TJP2, tight junction protein 2, Equus caballus [ENSECAP00000014912]

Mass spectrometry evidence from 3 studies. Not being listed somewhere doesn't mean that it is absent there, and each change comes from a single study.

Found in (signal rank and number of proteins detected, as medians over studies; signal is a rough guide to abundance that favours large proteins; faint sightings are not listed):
  right atrium — #1000 of 4800 (1 study)
  right ventricle — #1000 of 4600 (1 study)
  left atrium — #930 of 3500 (2 studies, 800 to 1100)
  left ventricle — #1100 of 4500 (1 study)
  superficial digital flexor tendon — #1500 of 4600 (1 study)
  deep digital flexor tendon — #1500 of 3900 (1 study)
  common digital extensor tendon — #1500 of 3800 (1 study)